== Caenorhabditis elegans noah-1 (NOmpA Homolog (Drosophila nompA: no mechanoreceptor potential A)) ==

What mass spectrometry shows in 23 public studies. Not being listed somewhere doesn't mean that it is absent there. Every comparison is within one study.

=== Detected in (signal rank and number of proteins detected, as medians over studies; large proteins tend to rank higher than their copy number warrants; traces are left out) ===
embryo [#290 of 1900 (1 study)]
larva [#450 of 3300 (1 study)]
L4 larva [#530 of 1700 (1 study)]
young adult [#1100 of 5200 (2 studies, 960 to 1200)]
whole animal [#1000 of 4300 (5 studies, 320 to 3400)]
whole organism [#1700 of 5100 (3 studies, 1200 to 2600)]
whole body [#2500 of 4700 (5 studies, 670 to 3000)]

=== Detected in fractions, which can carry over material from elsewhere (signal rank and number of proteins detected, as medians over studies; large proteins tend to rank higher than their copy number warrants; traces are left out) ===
whole-animal lysate, soluble fraction [#930 of 4000 (1 study)]

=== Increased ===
whole daf-2(e1370) mutant Caenorhabditis elegans larvae; L3 larvae (exiting dauer) vs dauer larvae: 82-fold (n=3)
insoluble protein aggregates from Caenorhabditis elegans; day 6 vs day 0, wild type: 6-fold (n=3)
whole Caenorhabditis elegans worms; ufd-3 mutant vs wild type: 1.6-fold (n=3)
whole adult C. elegans worms; day 5 vs day 1 of adulthood, wild type: 1.6-fold (n=4)
whole adult C. elegans worms; day 15 vs day 1 of adulthood, wild type: 1.6-fold (n=4)
whole adult C. elegans worms; daf-2(e1370) vs wild type, both at day 15 of adulthood: 1.6-fold (n=4)
whole adult Caenorhabditis elegans worms fed E. coli HT115; adult day 12 vs adult day 2, both control RNAi: 2.9-fold (n=5)
whole 4-day-old adult Caenorhabditis elegans EG1285 unc-47p::GFP GABAergic reporter worms; 200 µg/mL silica nanoparticles vs water mock control: 2.3-fold (n=6)
whole wild-type Caenorhabditis elegans worms grown on E. coli; metformin (100 mM) vs untreated, in wild-type worms: 2-fold (n=3)

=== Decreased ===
whole L1 larvae of Caenorhabditis elegans (wild type N2); UV-B (60 mJ/cm2, 6 h) vs mock treatment: 7.4-fold (n=5)
whole L1 larvae of Caenorhabditis elegans lin-52(n771) mutants; UV-B (60 mJ/cm2, 6 h) vs mock treatment: 4.4-fold (n=5)
polysome fraction of Caenorhabditis elegans; GCN1 mutant vs wild type, young: 2.5-fold (n=3)
1-day-old adult Caenorhabditis elegans wild-type worms; cisplatin (300 ug/ml, 6 h) vs untreated: 4.6-fold (n=4)
1-day-old adult Caenorhabditis elegans sek-1 mutant worms; cisplatin (300 ug/ml, 6 h) vs untreated, in sek-1 mutants: 1.4-fold (n=4)

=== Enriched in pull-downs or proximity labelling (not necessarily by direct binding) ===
GFP-Trap pull-downs from Caenorhabditis elegans; GCN-1 pull-down vs N2 control: quantified only in GCN-1 IP (n=3)